## AT3g23700/MYM9_3 (SRRP1), Arabidopsis thaliana

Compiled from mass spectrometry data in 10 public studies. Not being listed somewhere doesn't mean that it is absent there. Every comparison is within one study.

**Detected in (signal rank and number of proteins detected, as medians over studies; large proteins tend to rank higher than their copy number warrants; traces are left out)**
  leaf | #860 of 1700 (7 studies, 440 to 1200)

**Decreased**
  6-day-old Arabidopsis thaliana gun1-102 mutant seedlings | lincomycin vs untreated, in gun1-102 mutant | quantified only in gun1 control (n=3)
  whole Arabidopsis thaliana plants | var1-1 mutant vs wild type, under cold stress at 12 °C | 1.7x (n=3)

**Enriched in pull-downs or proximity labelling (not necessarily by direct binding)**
  pull-downs from leaves of four-week-old Arabidopsis thaliana plants 24 h after inoculation with Pseudomonas syringae pv. maculicola ES4326 | M1-linked tetraubiquitin pull-down vs monoubiquitin | 2.3x (n=3)